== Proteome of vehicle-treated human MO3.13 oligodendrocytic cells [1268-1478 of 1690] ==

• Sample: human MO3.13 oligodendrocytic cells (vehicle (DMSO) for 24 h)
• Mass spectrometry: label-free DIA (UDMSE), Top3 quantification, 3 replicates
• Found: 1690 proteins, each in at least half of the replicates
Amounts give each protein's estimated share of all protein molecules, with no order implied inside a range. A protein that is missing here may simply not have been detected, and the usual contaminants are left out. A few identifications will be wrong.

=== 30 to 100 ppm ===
• A8MVM7, Putative uncharacterized protein ENSP00000382790
• ACADM
• ACOT2/ACOT1
• ACTR1A/ACTR1B
• ADNP
• AFDN
• AHCYL1
• AHSA1
• AJUBA
• AMPD2
• ANKHD1
• ANXA7
• API5
• AQR
• ARHGEF18
• ARPC1A
• ATL2
• ATP6V1B1
• ATP6V1B2
• ATXN10
• BCAR1
• BCAT1
• BCL2L14
• CACNA2D1
• CAPZA2
• CAST
• CCAR1
• CCDC110
• CCDC47
• CDK5RAP3
• CEP170/CEP170P1
• CFAP54
• CHORDC1
• CIRBP
• COPE
• CPNE1
• CPSF1
• CPSF3
• CPSF7
• CRIP2
• CTCF
• CUL3
• CYB5R1
• CYFIP1
• DAZAP1
• DDX52
• DHX38
• DIS3
• DLAT
• DLST
• DNAH17
• DNAH3
• DNAH7
• DNAJB1
• DNAJB11
• DNAJC5
• DPYSL3
• DYNC1LI1
• EEA1/UBA7/MLLT10
• EHD2
• EHD4
• EIF2A
• EIF3M
• EIF5A/EIF5AL1/EIF5A2
• ELAVL4/ELAVL2
• ENDOD1
• EPS8
• ETF1
• FABP3
• FAF2
• FAM83B
• FSD1
• GCSH
• GHITM
• GMPS
• GOLGB1
• GPT2
• GTF2F1
• H1-0
• H3-3A
• HADHB
• HARS2
• HDAC1
• HIBCH
• HSPE1
• ING4
• IST1
• IWS1
• KDM1A
• KIF1A/KIF1C
• KIF21B
• KIZ
• KLHDC2
• KLHL31
• LAMP1
• LCK
• LETM1
• LGALS1
• LGALS3BP
• MAGED1
• MANF
• MAP1A
• MAP2K2
• METAP2
• MFAP1
• MMS19
• MPHOSPH8
• MPP4
• MRPL24
• MVP
• MYBBP1A
• MYH1
• MYH13
• MYH3
• MYL1/MYL4
• NAPA
• NCOA5
• NDUFV1
• NHERF1
• NPEPPSL1
• NSRP1
• NT5DC1
• NUDCD1
• NUP107
• NUP54
• NUP88
• OSBPL9
• OTUB1
• PDCD11
• PDHA1
• PFDN4
• PFKL
• PGRMC2
• PHF3
• PHIP
• PIGK
• PKLR
• PLS1
• PNPLA6
• POLDIP3
• PPA1
• PPIAL4A/PPIAL4E/PPIAL4H/…
• PPIL4
• PPM1G
• PPP1R14B
• PPP1R18
• PRDX4
• PRKCA
• PSMC5
• PSMD5
• PYCR1
• QSOX2
• RAB14
• RAB5A
• RAB6B
• RAE1
• RALA/RALB
• RAP1GDS1
• RBM12
• RCC1
• RDH11
• RO60
• RPL11
• RPL32
• RPS15A
• RPS20
• RRP12
• SAMM50
• SAR1A/SAR1B
• SART3
• SATB2
• SCAMP3
• SCCPDH
• SCD
• SCFD1
• SEPTIN7
• SERINC1
• SMARCC1
• SNRNP40
• SNX6
• SPARC
• SPATS2L
• STIM1
• STK3
• STX4
• SUPT5H
• SUPT6H
• TAGLN2
• TBCB
• TCAF1
• TCHH
• TEX15
• TIAL1
• TM9SF3
• TNIK/MAP4K4
• TNNC2
• TOR1AIP1
• TPP2
• TRIM16
• TRIP11
• TRMT13
• TYMS
• UBA6
• UBLCP1
• UBTF
• UCHL3
• UTP4
• VPS45
• WDR12
• XIRP2
• ZNF830